== Mus musculus FYN-binding protein 1 (Fyb1) [O35601] ==

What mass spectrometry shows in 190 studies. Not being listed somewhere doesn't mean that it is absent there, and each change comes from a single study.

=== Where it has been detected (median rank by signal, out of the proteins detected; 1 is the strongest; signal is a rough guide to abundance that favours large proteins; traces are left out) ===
* blood basophils [no. 290 of 3700 (1 study)]
* Th17 cells [no. 490 of 6000 (1 study)]
* mast cells [no. 520 of 6600 (1 study)]
* cultured microglia [no. 570 of 7000 (1 study)]
* spleen T cells [no. 440 of 3300 (1 study)]
* induced regulatory T cells [no. 490 of 3800 (1 study)]
* N9 microglia [no. 680 of 6300 (1 study)]
* immortalized bone marrow-derived macrophages [no. 580 of 4400 (5 studies, 310 to 2800)]
* blood myeloid cells [no. 690 of 6000 (1 study)]
* lymph node T cells [no. 790 of 7000 (1 study)]
* CD4+ T cells [no. 740 of 6100 (9 studies, middle half 570 to 910)]
* T cells [no. 830 of 6100 (3 studies, 360 to 2200)]
* natural killer cells [no. 760 of 4600 (2 studies, 660 to 850)]
* naive CD8+ T cells [no. 860 of 4700 (2 studies, 850 to 880)]
* peritoneal exudate cells [no. 930 of 4700 (1 study)]
* activated splenocytes [no. 970 of 5000 (1 study)]
* dorsal root ganglion macrophages [no. 600 of 1900 (1 study)]
* peritoneal macrophages [no. 1200 of 6800 (1 study)]
* bone marrow monocytes [no. 900 of 4100 (1 study)]
* naive CD4+ T cells [no. 830 of 3500 (4 studies, 520 to 1400)]
* splenic red pulp macrophages [no. 1200 of 6400 (1 study)]
* T-cell blasts [no. 940 of 4100 (1 study)]
* preosteoclasts [no. 1200 of 5600 (1 study)]
* bone marrow-derived macrophages [no. 980 of 3600 (13 studies, middle half 740 to 1000)]
* spinal cord macrophages [no. 1500 of 8400 (1 study)]
* thymus [no. 1500 of 7800 (3 studies, 830 to 1600)]
* Hoxb8-derived macrophages [no. 1200 of 5100 (2 studies, 1000 to 1500)]
* splenic CD4+ T cells [no. 720 of 1700 (1 study)]
* CD8+ T cells [no. 1400 of 6500 (14 studies, middle half 880 to 1900)]
* NCU10K cells [no. 1200 of 3600 (1 study)]
* RAW264.7 cells (Mus musculus with Streptococcus suis) [no. 1100 of 2800 (1 study)]
* microglia [no. 1500 of 5600 (10 studies, middle half 1400 to 1800)]
* cytotoxic T cells [no. 1700 of 6600 (5 studies, 1200 to 2100)]
* synovial fluid cells [no. 1200 of 3100 (1 study)]
* bone marrow-derived macrophages (Mus musculus with Mycobacterium avium) [no. 950 of 2100 (1 study)]
* lineage-negative bone marrow cells [no. 1300 of 4000 (1 study)]
* Th2 cells [no. 1800 of 7200 (2 studies, 370 to 3100)]
* Renca cells [no. 630 of 920 (1 study)]
* J774A.1 cells [no. 1600 of 5900 (1 study)]
* monocytic MDSCs [no. 940 of 1900 (1 study)]
* bone marrow [no. 1700 of 6200 (3 studies, 1700 to 1900)]
* bone marrow neutrophils [no. 1400 of 4000 (3 studies, 1200 to 1800)]
* spleen [no. 2000 of 7500 (9 studies, middle half 850 to 2400)]
* osteoclasts [no. 1300 of 3400 (1 study)]
* kidney abscess (Mus musculus with Staphylococcus aureus) [no. 1100 of 2100 (1 study)]
* Ba/F3 cells [no. 1700 of 5300 (2 studies, 880 to 2500)]
* lung neutrophils [no. 1500 of 4000 (2 studies, 960 to 2100)]
* femur [no. 2000 of 6200 (1 study)]
* bone marrow inflammatory monocytes [no. 2100 of 6700 (1 study)]
* RAW264.7 cells [no. 1900 of 5100 (4 studies, 270 to 2800)]
* immortalized macrophages [no. 1600 of 3400 (2 studies, 770 to 2400)]
* peritoneal mast cells [no. 2000 of 4700 (1 study)]
* preMegE bone marrow progenitors [no. 1900 of 4200 (1 study)]
* activated CD4+ T cells [no. 2100 of 4600 (2 studies, 1900 to 2200)]
* cecal submucosal edema [no. 1400 of 2100 (1 study)]
* BMA3.1A7 cells [no. 2300 of 5500 (1 study)]
* pelvis [no. 2400 of 6100 (1 study)]
* forearm bone [no. 2500 of 6400 (1 study)]
* AML cells [no. 2400 of 5600 (1 study)]
* gonadal white adipocytes [no. 2800 of 7600 (1 study)]
* BV-2 cells [no. 2600 of 6200 (3 studies, 690 to 4000)]
* Hoxb8-derived neutrophils [no. 2100 of 3900 (1 study)]
* blood progenitor cells [no. 3100 of 8300 (1 study)]
* γδT17 cells [no. 2700 of 6100 (1 study)]
* lung tumor [no. 2600 of 5500 (1 study)]
* right atrium [no. 2700 of 5500 (1 study)]
* cortical astrocytes [no. 3000 of 6500 (1 study)]
* colon [no. 3400 of 8200 (2 studies, 2100 to 4700)]
* preCFU-E bone marrow progenitors [no. 2600 of 4400 (1 study)]
* IMG microglial cells [no. 3600 of 7700 (2 studies, 3500 to 3700)]
* liver [no. 3500 of 6500 (16 studies, middle half 2900 to 4100)]
* lung [no. 3600 of 6600 (8 studies, middle half 2600 to 5200)]
* small intestine [no. 3200 of 5200 (1 study)]
* left ventricle [no. 3200 of 4900 (1 study)]
* heart [no. 3400 of 5200 (4 studies, 940 to 4200)]
* kidney [no. 4400 of 9000 (2 studies, 3200 to 5600)]
* epididymal white adipose tissue [no. 3200 of 4800 (1 study)]
* cerebral cortex [no. 4000 of 6800 (1 study)]
* gonadal adipose tissue [no. 3900 of 6400 (1 study)]
* right ventricle [no. 3500 of 5100 (1 study)]
* left atrium [no. 3700 of 5500 (1 study)]
* brown adipose tissue [no. 3700 of 5300 (1 study)]
* subcutaneous white adipose tissue [no. 4300 of 7100 (2 studies, 3100 to 5500)]
* liver sinusoidal endothelial cells [no. 4200 of 6500 (1 study)]
* intestine [no. 4500 of 7600 (3 studies, 2600 to 5100)]
* mammary xenograft tumor (Homo sapiens with Mus musculus) [no. 4800 of 8300 (1 study)]
* large intestine [no. 4500 of 7300 (1 study)]
* pancreas [no. 5000 of 7900 (1 study)]
* neuroblastoma tumor [no. 5400 of 8200 (2 studies, 3800 to 6900)]
* visceral adipose tissue [no. 5600 of 8700 (1 study)]
* brain [no. 6600 of 11000 (1 study)]

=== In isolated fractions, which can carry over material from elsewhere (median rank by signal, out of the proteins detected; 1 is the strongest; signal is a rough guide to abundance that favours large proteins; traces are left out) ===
* T-cell blasts, T-cell immunological synaptosomes [no. 180 of 3300 (1 study)]
* MH-S cells, extracellular vesicles [no. 410 of 4300 (1 study)]
* bone marrow-derived macrophages, phagosomes [no. 320 of 2100 (1 study)]
* blood plasma, extracellular vesicles [no. 280 of 1500 (1 study)]
* blood serum, depleted of abundant proteins [no. 200 of 780 (3 studies, 160 to 420)]
* induced regulatory T cells, cell surface [no. 590 of 2400 (1 study)]
* liver, cytoplasm [no. 1500 of 6600 (1 study)]
* bone marrow, cytoplasm [no. 1600 of 7300 (1 study)]
* lung, nuclear extract [no. 1800 of 7400 (1 study)]
* gonadal white adipocytes, culture medium [no. 1900 of 6900 (1 study)]

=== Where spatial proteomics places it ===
* cytoplasm [liver]

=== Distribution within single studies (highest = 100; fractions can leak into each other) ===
* thymus 100, spleen 18, lung 3
* cultured microglia 100, microglia 23, BV-2 cells 9
* liver 100, kidney 80, brain 54
* spleen 100, bone marrow 72, heart 43, lung 41, down to brain 17

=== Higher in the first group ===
* splenic follicular B cells from mice, sorted and activated in culture with anti-IgM and IL-4 for 24 h; Myc knockout vs control: 2-fold (n=3)
* cytoplasmic fraction of bone marrow cells from INR leukemic mice co-cultured with bone marrow endothelial cells; Compound 27 Elovl1 inhibitor (5 days) vs vehicle: 1.5-fold (n=3)
* interscapular brown adipose tissue of mice; high-fat diet vs normal chow diet: 1.9-fold (n=4)
* FFPE colon tissue of mice; DSS colitis vs untreated: 2.8-fold (n=3)
* distal colon of mice; treated vs untreated: 1.8-fold (n=8)
* L3-5 dorsal root ganglia of 12-week-old male mice; spared nerve injury vs sham, 7 days after surgery: 1.6-fold (n=6)
* L3-5 dorsal root ganglia of 4-week-old male mice; spared nerve injury vs sham, 10 days after surgery: 1.5-fold (n=6)
* L3-5 dorsal root ganglia of 12-week-old male mice; spared nerve injury vs sham, 10 days after surgery: 1.6-fold (n=6)
* L3-5 dorsal root ganglia of 4-week-old male mice; spared nerve injury vs sham, 14 days after surgery: 1.5-fold (n=6); this study has 2 more such comparisons
* neutrophils differentiated from mouse Hoxb8 cells for 4 days vs mouse Hoxb8 cell-derived progenitors, before differentiation; day 4 neutrophils vs day 0 progenitors, control cells: 3.5-fold (n=3)
* immortalized adult-derived mouse microglial (IMG) cells; LPS (24 h) vs untreated, in wild type cells: 2.2-fold (n=3)
* immortalized adult-derived mouse microglial (IMG) cells; LPS (24 h) vs untreated, in Kdm5b knockout cells: 2.4-fold (n=3)
* immortalised bone marrow-derived macrophages (iBMDM) from mice, control sgRNA; LPS (12 h) vs untreated: 1.7-fold (n=4)
* immortalized bone-marrow-derived macrophages from mice; Pam3CSK4 (100 ng/mL, 6 h) vs untreated: 1.7-fold (n=3)
* immortalized bone-marrow-derived macrophages from mice; extracellular Kdo2-lipid A (1 ng/mL, 24 h) vs untreated: 1.6-fold (n=3)
* immortalized bone-marrow-derived macrophages from mice; transfected Kdo2-lipid A (1 ng/mL, 24 h) vs untreated: 1.6-fold (n=3)
* immortalized bone-marrow-derived macrophages from mice; Pam3CSK4 priming then transfected Kdo2-lipid A vs untreated: 1.8-fold (n=3)
* immortalized bone-marrow-derived macrophages from mice; Pam3CSK4 priming then transfected lipid IVa vs untreated: 1.9-fold (n=3)
* immortalized mouse macrophages (wild type); LPS (24 h) vs untreated: 1.7-fold (n=3)
* kidney of mice with hepatocyte-specific Uox deletion and control mice; liver-specific Uox knockout vs control: quantified only in Uox cko (n=6)
* liver of mice; CDAHFD vs regular chow: 1.6-fold (n=6)
* liver of male C57BL/6 mice; CCl4 vs olive oil control: 1.5-fold (n=3)
* livers of adult female mice after 24 h fasting; hepatocyte Tsc1 knockout with RagA GTP vs wild type: 1.5-fold (n=4)
* cultured primary mouse mast cells; IgE and IL-33 vs untreated: 1.8-fold (n=4)
* cultured primary mouse mast cells; IL-4 and IL-33 vs untreated: 1.6-fold (n=4)
* cultured primary mouse mast cells; IgE, IL-4 and IL-33 vs untreated: 1.6-fold (n=4)
* MutuDC dendritic cell line from mouse; CpG vs mock: 12-fold (n=3)
* pancreas of mice; cerulein-induced acute pancreatitis vs sham: 2.1-fold (n=6)
* RAW264.7-Dox-Cas9 mouse macrophage cells with Cas9 induced by doxycycline; LPS vs untreated, in ROSA control knockout cells: 1.6-fold (n=3)
* sorted blood reticulocytes of mice; Ube2h conditional knockout (Vav1-Cre) vs wild type: 2.4-fold (n=3)
* sorted blood reticulocytes of mice; Maea conditional knockout (Vav1-Cre) vs wild type: 2.6-fold (n=2)
* right ventricle of mice; Pkp2 conditional knockout vs control: 1.4-fold (n=5)
* sciatic nerve of 4-week-old female mice; spared nerve injury vs sham surgery, 14 days after: 1.9-fold (n=5)
* sciatic nerve of 4-week-old male mice; spared nerve injury vs sham surgery, 14 days after: 2.9-fold (n=6)
* back skin of adult mice; imiquimod with vehicle gel vs vehicle gel only: 3-fold (n=6)
* spleen of C57BL/6J mice; 4 weeks vs 1 week of age: 1.6-fold (n=10)

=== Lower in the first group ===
* secreted proteins in concentrated culture supernatant of mouse 9091 pancreatic cancer cells; trametinib plus nintedanib (3 days) vs untreated: 2.8-fold (n=3)
* secreted proteins in concentrated culture supernatant of mouse 9091 pancreatic cancer cells; trametinib plus nintedanib (7 days) vs untreated: quantified only in 9091 control (n=3)
* primary CD4+ T cells from mice transduced with an empty vector; CD3/CD28 activation for 24 h vs non-stimulated, empty vector: 2.1-fold (n=4)
* primary CD4+ T cells from mice transduced with an empty vector; CD3/CD28 activation for 48 h vs non-stimulated, empty vector: 2.6-fold (n=4)
* mouse CD8 T cells activated and expanded in culture for 8 days; Dot1l knockout vs wild type: 1.7-fold (n=4)
* CD8+ T cells from wild-type mice; CD3/CD28 stimulation for 48 h vs not stimulated, Foxk1 knockout: 1.7-fold (n=4)
* immortalized bone-marrow-derived macrophages from mice; extracellular lipid IVa vs extracellular Kdo2-lipid A (1 ng/mL, 24 h): 1.6-fold (n=3)
* Lin-negative leukemia stem cells sorted from spleens of leukemic mice; Slc6a6 (TauT) knockout vs wild type: 1.8-fold (n=5)
* liver of male C57BL/6 mice; NPLC0393 vs no NPLC0393, both with CCl4: 1.4-fold (n=3)
* CD11b-positive microglia isolated from cerebrum of mice; APP NL-G-F knock-in vs wild type, 12 months old: 1.5-fold (n=3)
* naive CD4+ T cells purified from spleens of mice; 24 h activation with anti-CD3/CD28 vs resting, young mice: 2.4-fold (n=3)
* primary hepatocytes isolated from liver of adult male C57BL/6NTac mice and 2D-cultured vs liver of adult male C57BL/6NTac mice; 24 h 2D culture of primary hepatocytes vs whole liver: quantified only in Liver (n=8)
* phagosomes isolated from RAW264.7 mouse macrophages; IFN-γ activation vs resting: 1.8-fold (n=3)

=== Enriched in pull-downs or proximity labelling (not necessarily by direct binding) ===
* streptavidin pull-downs from mouse cells expressing ectromelia virus C15 protein constructs; C15-TurboID proximity labeling vs 802-TurboID control: 2.5-fold (n=5)

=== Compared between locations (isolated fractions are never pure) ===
* Mus musculus bone marrow monocytes; CD11b-high vs CD11b-low precursors, both from control mice: 2.7-fold higher (n=4)
* Mus musculus nuclear extract; kidney vs liver, ZT4: 1.8-fold lower (n=3)
* Mus musculus; Lgr5-high cells vs Lgr5-low cells: 2.9-fold higher (n=12)
* Mus musculus; liver vs brain: 1.8-fold higher (n=2)
* Mus musculus nuclear extract; lung vs liver, ZT7: 6.3-fold higher (n=3)
* Mus musculus nuclear extract; lung vs liver, ZT10: 11-fold higher (n=3)
* Mus musculus; pDC vs cDC1: 3.3-fold higher (n=4)
* Mus musculus; pDC vs cDC2: 1.6-fold higher (n=4)
* Mus musculus; preCFU-E vs preMegE, both wild type: 1.8-fold lower (n=3)
* Mus musculus T-cell blasts; TIS vs parental cell lysate: 14-fold higher (n=3)
* Mus musculus T-cell blasts; TIS vs parental cell lysate: 24-fold higher (n=3)
* Mus musculus T-cell blasts; exosomes vs parental cell lysate: 2.3-fold higher (n=3)
* Mus musculus T-cell blasts; CD8+ vs CD4+ T-cell blast lysate: 2.4-fold lower (n=3)
* Mus musculus; thymus vs spleen: 4.8-fold higher (n=3)

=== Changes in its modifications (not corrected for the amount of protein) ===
* S114 phosphorylation (O35601): mouse Ba/F3 pro-B cells expressing JAK2; EPO vs untreated, wild-type JAK2: 1.9-fold higher (n=4)
* S114 phosphorylation (O35601): mouse Ba/F3 pro-B cells expressing JAK2; ruxolitinib and EPO vs EPO alone, wild-type JAK2: 1.8-fold lower (n=4)
* S201 phosphorylation (O35601): mouse Ba/F3 pro-B cells expressing JAK2; ruxolitinib and EPO vs EPO alone, wild-type JAK2: quantified only in WT EPO (n=4)
* S203 phosphorylation (O35601): mouse Ba/F3 pro-B cells expressing JAK2; JAK2 V617F vs wild-type JAK2, both untreated: 3.1-fold higher (n=4)
* S203 phosphorylation (O35601): mouse Ba/F3 pro-B cells expressing JAK2; ruxolitinib and EPO vs EPO alone, wild-type JAK2: 3.2-fold lower (n=4)
* S207 phosphorylation (O35601): mouse Ba/F3 cells expressing FLT3-ITD with the insertion in the juxtamembrane domain; quizartinib (24 h) vs untreated: 1.9-fold higher (n=4)
* S222 phosphorylation (O35601): hippocampus of adult male C57BL/6N mice; pilocarpine-induced status epilepticus vs mock treatment, both 24 h after, diazepam given to both: 1.4-fold higher (n=4)
* S28 phosphorylation (O35601): mouse Ba/F3 pro-B cells expressing JAK2; JAK2 V617F vs wild-type JAK2, both untreated: 2.6-fold lower (n=4)
* S28 phosphorylation (O35601): mouse Ba/F3 pro-B cells expressing JAK2; EPO vs untreated, wild-type JAK2: 3-fold lower (n=4)
* S28 phosphorylation (O35601): mouse Ba/F3 pro-B cells expressing JAK2; ruxolitinib and EPO vs EPO alone, wild-type JAK2: 2.1-fold higher (n=4)
* S28 phosphorylation (O35601): mouse Ba/F3 cells expressing FLT3-ITD with the insertion in the juxtamembrane domain; quizartinib (24 h) vs untreated: 1.9-fold higher (n=4)
* S28 phosphorylation (O35601): hippocampus of adult male C57BL/6N mice; pilocarpine-induced status epilepticus vs mock treatment, both 4 h after, diazepam given to both: 1.4-fold lower (n=4)
* S28 phosphorylation (O35601): mouse NMuMG mammary epithelial cells stably expressing the indicated construct; Fgfr2 lacking exon 18 fused to Bicc1 vs full-length Fgfr2 fused to Bicc1: 1.5-fold lower (n=3)
* S30 phosphorylation (O35601): hippocampus of adult male C57BL/6N mice; pilocarpine-induced status epilepticus vs mock treatment, both 24 h after, diazepam given to both: 1.5-fold higher (n=4)
* S568 phosphorylation (O35601): mouse Ba/F3 pro-B cells expressing JAK2; ruxolitinib and EPO vs EPO alone, wild-type JAK2: 2-fold lower (n=4)
* S663 phosphorylation (O35601): mouse Ba/F3 pro-B cells expressing JAK2; JAK2 V617F vs wild-type JAK2, both untreated: 4.8-fold higher (n=4)
* S663 phosphorylation (O35601): mouse Ba/F3 pro-B cells expressing JAK2; EPO vs untreated, wild-type JAK2: 8.5-fold higher (n=4)
* S663 phosphorylation (O35601): mouse Ba/F3 cells expressing FLT3-ITD with the insertion in the juxtamembrane domain; quizartinib (1.5 h) vs untreated: 7.5-fold lower (n=4)